# Tsg101 – Tumor susceptibility gene 101 protein, Rattus norvegicus

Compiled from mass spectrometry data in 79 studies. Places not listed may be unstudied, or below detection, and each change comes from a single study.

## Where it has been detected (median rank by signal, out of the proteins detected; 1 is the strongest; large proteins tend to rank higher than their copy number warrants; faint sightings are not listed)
  lateral septum [no. 760 of 3800 (1 study)]
  INS-1 832/13 cells [no. 820 of 3200 (1 study)]
  heart ventricle [no. 680 of 2100 (1 study)]
  primitive heart tube [no. 1300 of 7100 (1 study)]
  frontal cortex [no. 1300 of 5800 (2 studies, 1100 to 1500)]
  neurointermediate lobe of pituitary [no. 1400 of 7400 (2 studies, 1400 to 1500)]
  medial prefrontal cortex [no. 1200 of 4500 (1 study)]
  glomerulus [no. 1400 of 6200 (1 study)]
  heart primordium [no. 1600 of 7200 (1 study)]
  kidney tubules [no. 1400 of 5900 (1 study)]
  trigeminal ganglion [no. 1300 of 4800 (1 study)]
  cortical neurons [no. 1100 of 3300 (2 studies, 760 to 1500)]
  urine [no. 870 of 1900 (1 study)]
  INS-1E cells [no. 1600 of 6300 (2 studies)]
  lung [no. 1400 of 5100 (3 studies, 1300 to 1900)]
  cardiomyocytes [no. 1200 of 3500 (4 studies, 990 to 1900)]
  heart [no. 1400 of 4300 (8 studies, middle half 1200 to 1700)]
  C6 cells [no. 770 of 1300 (1 study)]
  NR8383 cells [no. 1700 of 6000 (1 study)]
  left atrium [no. 1600 of 5600 (1 study)]
  cerebellar white matter [no. 1600 of 4900 (1 study)]
  right atrium [no. 1700 of 5700 (1 study)]
  cultured neuronal cells [no. 1800 of 6300 (1 study)]
  cerebellum molecular layer [no. 1600 of 5100 (1 study)]
  cardiac fibroblasts [no. 1200 of 2800 (1 study)]
  oligodendrocyte precursor cells [no. 1400 of 3400 (1 study)]
  right ventricle [no. 1700 of 5300 (1 study)]
  kidney [no. 1800 of 5100 (5 studies, 1100 to 2500)]
  medial amygdala [no. 1700 of 4500 (1 study)]
  RCS cells [no. 1500 of 3400 (1 study)]
  R28 cells [no. 1700 of 4200 (1 study)]
  PC12 cells [no. 1500 of 3600 (3 studies, 860 to 2400)]
  spleen [no. 1400 of 2600 (1 study)]
  brain [no. 1500 of 3200 (9 studies, middle half 1400 to 2000)]
  spinal cord [no. 2000 of 5500 (4 studies, 1700 to 3800)]
  left ventricle [no. 2000 of 5400 (1 study)]
  astrocytes [no. 1800 of 3700 (1 study)]
  hippocampus [no. 2000 of 4800 (7 studies, 1600 to 2700)]
  heart left ventricle [no. 1700 of 3300 (4 studies, 1400 to 2000)]
  INS-1 cells [no. 2200 of 5000 (1 study)]
  liver [no. 1900 of 3700 (5 studies, 1700 to 2500)]
  prostate [no. 2000 of 3900 (1 study)]
  submandibular gland [no. 2300 of 4700 (1 study)]
  testis [no. 1900 of 3000 (4 studies, 1500 to 2200)]
  neocortex [no. 2000 of 3300 (1 study)]
  spermatocytes [no. 2300 of 4300 (1 study)]
  cerebral cortex [no. 2200 of 3900 (1 study)]
  thymus [no. 2500 of 3800 (1 study)]
  bone marrow mesenchymal stromal cells [no. 3700 of 7300 (1 study)]
  spermatids [no. 2800 of 4200 (1 study)]
  Sertoli cells [no. 3100 of 4400 (1 study)]

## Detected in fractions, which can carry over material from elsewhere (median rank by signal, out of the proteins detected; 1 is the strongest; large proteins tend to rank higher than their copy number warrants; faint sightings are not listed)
  cultured neurons, membranes [no. 520 of 2300 (1 study)]
  INS-1E cells, cytoplasm [no. 930 of 6800 (1 study)]
  hippocampus, synaptoneurosomes [no. 850 of 3800 (1 study)]
  frontal cortex, synaptosomes [no. 1300 of 6700 (1 study)]

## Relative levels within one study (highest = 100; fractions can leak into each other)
  lung 100, testis 99, kidney 73, skeletal muscle 38
  fractions of INS-1E cells: cytoplasm 100, whole 40, nucleus 13, membranes 6

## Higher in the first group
  7-day myotubes vs undifferentiated myoblasts [membrane-enriched fraction of rat L6 myoblast cell line differentiated into myotubes]: 1.5x (n=3)
  ATG5 knockout vs wild type [rat PC12 cells (total cell lysate)]: 1.9x (n=3)

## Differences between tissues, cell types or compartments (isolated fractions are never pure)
  cytoplasm vs total lysate [Rattus norvegicus INS-1E cells]: 1.6x higher (n=3)
  membrane fraction vs total lysate [Rattus norvegicus INS-1E cells]: 8.5x lower (n=3)
  nucleus vs total lysate [Rattus norvegicus INS-1E cells]: 3.4x lower (n=3)
  liver vs brain [Rattus norvegicus]: 2.7x lower (n=8, technical repeats)
  skeletal muscle vs liver, both fresh frozen [Rattus norvegicus]: 3x higher (n=4)
  leg muscle vs kidney [Rattus norvegicus]: 1.7x lower (n=4)

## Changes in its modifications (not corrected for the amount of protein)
  T221 phosphorylation (Q6IRE4): aripiprazole vs untreated [differentiated rat L6 myotubes]: quantified only in aripiprazole (n=4)